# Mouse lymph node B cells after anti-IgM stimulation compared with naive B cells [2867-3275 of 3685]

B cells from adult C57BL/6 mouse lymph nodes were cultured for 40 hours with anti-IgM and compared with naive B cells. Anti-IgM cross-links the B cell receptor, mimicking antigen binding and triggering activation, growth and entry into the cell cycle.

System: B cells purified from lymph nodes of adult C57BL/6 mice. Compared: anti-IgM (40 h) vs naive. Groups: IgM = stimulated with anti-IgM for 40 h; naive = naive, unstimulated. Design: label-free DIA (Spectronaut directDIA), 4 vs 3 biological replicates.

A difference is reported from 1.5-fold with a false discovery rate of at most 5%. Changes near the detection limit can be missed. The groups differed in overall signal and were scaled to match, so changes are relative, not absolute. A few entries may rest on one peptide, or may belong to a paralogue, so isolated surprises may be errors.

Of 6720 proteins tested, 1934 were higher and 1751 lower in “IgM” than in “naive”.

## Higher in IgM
Yrdc: 1.9x; Ifrd2: 1.9x; Btaf1: 1.9x; Nol6: 1.9x; Sos1: 1.9x; Casp7: 1.9x; Ehmt2: 1.9x; Tmem214: 1.9x; Cdk7: 1.9x; Septin9: 1.9x; Prkar2a: 1.9x; Mrpl28: 1.9x; Poldip2: 1.9x; Ppp5c: 1.9x; Sh3bgrl: 1.9x; Ecpas: 1.9x; Plek: 1.9x; Fcf1: 1.9x; Mrpl19: 1.9x; Bop1: 1.9x; Aaas: 1.9x; Nudcd3: 1.9x; Csnk2b: 1.9x; Septin11: 1.9x; Plxnb2: 1.9x; Nup188: 1.9x; Rxra: 1.9x; Rps27l: 1.9x; Hprt1: 1.9x; Gipc1: 1.9x.
Chchd7: 1.9x; Polr3e: 1.9x; Wdr6: 1.9x; Aldoc: 1.9x; Chchd1: 1.9x; Hccs: 1.9x; Rcl1: 1.9x; Kifbp: 1.9x; Mrpl24: 1.9x; Nsun5: 1.9x; Naglu: 1.9x; Chordc1: 1.9x; Cct5: 1.9x; Xpo5: 1.9x; Ptrhd1: 1.9x; Cog5: 1.9x; Rtn3: 1.9x; Q922M7 (Ashwin): 1.9x; Dalrd3: 1.9x; Usp16: 1.9x; Mrpl10: 1.9x; Cers2: 1.9x; Mcrip1: 1.9x; Abhd13: 1.9x; Mrps23: 1.9x; Ndufs4: 1.9x; Mrps9: 1.9x; Tbrg4: 1.9x; Mrps14: 1.9x; Septin7: 1.9x.
Fxr1: 1.9x; Dcaf13: 1.9x; Q9CWU4 (UPF0690 protein C1orf52 homolog): 1.9x; Drg1: 1.9x; Ndufv3: 1.9x; Nup133: 1.9x; Cdan1: 1.9x; Snx18: 1.8x; Fntb: 1.8x; Xpot: 1.8x; Denr: 1.8x; Galk1: 1.8x; Ddx18: 1.8x; Rpl38: 1.8x; Ascc2: 1.8x; Nup214: 1.8x; Bmi1: 1.8x; Crip2: 1.8x; Mix23: 1.8x; Rpap1: 1.8x; Nle1: 1.8x; Sra1: 1.8x; Nup43: 1.8x; Armc6: 1.8x; Med15: 1.8x; Atrx: 1.8x; Ube2e1: 1.8x; Mnat1: 1.8x; Vbp1: 1.8x; Mrpl41: 1.8x.
Hnrnpa1: 1.8x; Abcf1: 1.8x; Mydgf: 1.8x; Fcgr2: 1.8x; Pepd: 1.8x; Ddx50: 1.8x; Ngdn: 1.8x; Pfkfb3: 1.8x; Mrpl22: 1.8x; Nxn: 1.8x; Tstd3: 1.8x; Pfdn6: 1.8x; Pcyt2: 1.8x; Emc6: 1.8x; Fkbp3: 1.8x; Tacc1: 1.8x; Rabl6: 1.8x; Galnt2: 1.8x; Hectd1: 1.8x; Scarb2: 1.8x; Emc2: 1.8x; Cdkal1: 1.8x; Sec63: 1.8x; Gtf2i: 1.8x; Aarsd1: 1.8x; Ahsa1: 1.8x; Alg8: 1.8x; Atxn2: 1.8x; Reep5: 1.8x; Rlf: 1.8x.
Emc8: 1.8x; Elp3: 1.8x; Anapc7: 1.8x; Nup205: 1.8x; Tango6: 1.8x; Tlk2: 1.8x; Eef1d: 1.8x; Dnajb6: 1.8x; Uxt: 1.8x; Rpa3: 1.8x; Tent4b: 1.8x; Atp5me: 1.8x; Tceanc2: 1.8x; Ahcyl1: 1.8x; Mta1: 1.8x; Pgam5: 1.8x; Tuba1c: 1.8x; Adam10: 1.8x; Yeats2: 1.8x; Prxl2a: 1.8x; Ptcd2: 1.8x; Ankhd1: 1.8x; Sec61b: 1.8x; Tpi1: 1.8x; Cd82: 1.8x; Mrps21: 1.8x; Clic4: 1.8x; Med27: 1.8x; Rpl22: 1.8x; Ahctf1: 1.8x.
Bcap29: 1.8x; Hspa2: 1.8x; Tnpo1: 1.8x; Zc3h15: 1.8x; Ccdc50: 1.8x; Bzw1: 1.8x; Erh: 1.8x; Nop53: 1.8x; Ehmt1: 1.8x; Top3b: 1.7x; Agap3: 1.7x; Zfp2: 1.7x; Srsf6: 1.7x; Dnaaf10: 1.7x; Agfg1: 1.7x; Elp2: 1.7x; Heatr6: 1.7x; Sdf4: 1.7x; Tubb4b: 1.7x; Yars1: 1.7x; Hsph1: 1.7x; Blnk: 1.7x; Stard7: 1.7x; Ddx24: 1.7x; Tdp2: 1.7x; Tbrg1: 1.7x; Ikzf1: 1.7x; Grpel1: 1.7x; Cyb5b: 1.7x; Timm44: 1.7x.
Psmc1: 1.7x; Serpinb9: 1.7x; Kptn: 1.7x; Selenos: 1.7x; Mtrr: 1.7x; Exoc3: 1.7x; Ythdf3: 1.7x; Ipo9: 1.7x; Rrp7a: 1.7x; Ttc1: 1.7x; Rps21: 1.7x; Tle1: 1.7x; Tjap1: 1.7x; Acp1: 1.7x; Vcp: 1.7x; Tmem131l: 1.7x; Psmc2: 1.7x; Anapc5: 1.7x; Mia3: 1.7x; Tomm40: 1.7x; Hspa1l: 1.7x; Ap1s1: 1.7x; Rdh11: 1.7x; Irf8: 1.7x; Nup98: 1.7x.

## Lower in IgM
Cwf19l1: 1.8x; Stk4: 1.8x; Pstpip1: 1.8x; Elmo1: 1.8x; Fermt3: 1.8x; Tor1b: 1.8x; Rhoa: 1.8x; Capza1: 1.8x; Ap1g2: 1.8x; Uimc1: 1.8x; Pcnt: 1.8x; Mtarc2: 1.8x; Uvrag: 1.8x; Slc9a6: 1.8x; Bcas2: 1.8x; Aldh6a1: 1.8x; Trmt11: 1.8x; Cab39l: 1.8x; Btk: 1.8x; Ccdc134: 1.8x; Scaf4: 1.8x; P01636 (Ig kappa chain V-V region MOPC 149): 1.8x; Micall1: 1.8x; Pdcd4: 1.8x; Ahcy: 1.8x; Pptc7: 1.8x; Adprs: 1.8x; Kansl1: 1.8x; Cds2: 1.8x; Tle3: 1.8x.
Gpx4: 1.8x; Trappc6b: 1.8x; Mob4: 1.8x; Kdm6a: 1.8x; Sgpl1: 1.8x; Pik3r4: 1.8x; Pdk1: 1.8x; Tcof1: 1.8x; Zfyve1: 1.8x; Tbp: 1.8x; Idh2: 1.8x; G6pc3: 1.8x; Trappc2: 1.8x; Phrf1: 1.8x; Hexb: 1.8x; Khnyn: 1.8x; Acot9: 1.8x; Golga3: 1.8x; Rfk: 1.8x; Pgs1: 1.7x; Ndufa12: 1.7x; Icam2: 1.7x; Kat6b: 1.7x; Arfgef2: 1.7x; Stk17b: 1.7x; Ate1: 1.7x; Trnt1: 1.7x; Morc3: 1.7x; Zcrb1: 1.7x; As3mt: 1.7x.
Camk2g: 1.7x; Mapk3: 1.7x; Acat1: 1.7x; Brd4: 1.7x; Chd2: 1.7x; Spg7: 1.7x; Glul: 1.7x; Ndufa11: 1.7x; Stk26: 1.7x; Prkcb: 1.7x; Mfn2: 1.7x; Asap1: 1.7x; Tkt: 1.7x; Pou2f2: 1.7x; F8a1: 1.7x; Cstf2t: 1.7x; Dnpep: 1.7x; Pdcd10: 1.7x; Kcmf1: 1.7x; Samd9l: 1.7x; Cd53: 1.7x; Ptpre: 1.7x; Dock11: 1.7x; Brd3: 1.7x; Hacd2: 1.7x; Lrch1: 1.7x; Sh3glb2: 1.7x; Klf13: 1.7x; Hdhd2: 1.7x; Sars2: 1.7x.
Plcg2: 1.7x; Crkl: 1.7x; Psmd5: 1.7x; Bag5: 1.7x; Pfn1: 1.7x; Rcsd1: 1.7x; Vrk1: 1.7x; Nrm: 1.7x; Map2k1: 1.7x; Mdp1: 1.7x; Ndufa1: 1.7x; Gnpda2: 1.7x; Tmem254: 1.7x; Tsc2: 1.7x; Hsh2d: 1.7x; Ptpa: 1.7x; Slc9a7: 1.7x; Bcl7b: 1.7x; Rufy1: 1.7x; Pithd1: 1.7x; Mtmr12: 1.7x; Amacr: 1.7x; Safb2: 1.7x; Rab11a: 1.7x; Mccc1: 1.7x; Dock2: 1.7x; Cstb: 1.7x; Osgep: 1.7x; Plekhf2: 1.7x; Sp110: 1.7x.
H3c1: 1.7x; Cmtm6: 1.7x; Phpt1: 1.7x; Rybp: 1.7x; Hsd17b8: 1.7x; Armt1: 1.7x; Sec11a: 1.7x; Snx4: 1.7x; Ccar1: 1.7x; Jarid2: 1.7x; Znf143: 1.7x; Pdlim2: 1.7x; Psd4: 1.7x; Pcbd2: 1.7x; Ddrgk1: 1.7x; Ugp2: 1.7x; Them6: 1.7x; Stag2: 1.7x; Stk24: 1.7x; Ap4m1: 1.7x; Inpp5f: 1.7x; Ano6: 1.7x; Tlr9: 1.7x; Mospd2: 1.7x; Stk38: 1.7x; Phospho2: 1.7x; Irgq: 1.7x; Impa1: 1.7x; Ptpn7: 1.7x; Fundc1: 1.7x.
Zfyve27: 1.7x; Pan3: 1.7x; Mzt2: 1.7x; Brd2: 1.7x; Capn1: 1.7x; Prkce: 1.7x; Prkag1: 1.7x; Acads: 1.7x; Mef2d: 1.7x; Hnrnpul1: 1.7x; Gosr2: 1.7x; Flad1: 1.7x; Ptpn6: 1.7x; Wdr82: 1.7x; Scamp4: 1.7x; Rab22a: 1.7x; Acox3: 1.7x; Apip: 1.7x; Slc25a13: 1.7x; P01644 (Ig kappa chain V-V region HP R16.7): 1.6x; Cdc42se2: 1.6x; Washc3: 1.6x; Tra2b: 1.6x; Pikfyve: 1.6x; Ercc1: 1.6x; Sh3bgrl3: 1.6x; Tbcel: 1.6x; Sike1: 1.6x; Trim24: 1.6x; Hibch: 1.6x.
Dock8: 1.6x; Parp2: 1.6x; Ebp: 1.6x; Tor1aip1: 1.6x; Smc5: 1.6x; Rufy3: 1.6x; Gatb: 1.6x; Srcap: 1.6x; Psip1: 1.6x; Wipi2: 1.6x; Nherf1: 1.6x; Ermp1: 1.6x; Gigyf1: 1.6x; Hnrnpd: 1.6x; Hacd3: 1.6x; Scamp3: 1.6x; Vps45: 1.6x; Endod1: 1.6x; Gpatch11: 1.6x; Cul4a: 1.6x; Lpgat1: 1.6x; Nfatc2: 1.6x; Ptp4a2: 1.6x; Axin1: 1.6x.